Title: Schizosaccharomyces pombe tls1, Splicing factor tls1

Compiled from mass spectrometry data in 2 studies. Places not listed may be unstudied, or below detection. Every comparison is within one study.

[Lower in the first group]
- Schizosaccharomyces pombe whole-cell lysates; phosphate-free medium for 8 h vs before starvation: 1.4×
- Schizosaccharomyces pombe whole-cell lysates; phosphate-free medium for 12 h vs before starvation: 1.4×
- Schizosaccharomyces pombe whole-cell lysates; phosphate-free medium for 24 h vs before starvation: 1.5×
- culture medium of Schizosaccharomyces pombe cells grown in defined synthetic medium for 12 h; phosphate starvation for 12 h vs phosphate-replete medium: 1.6× (n=3)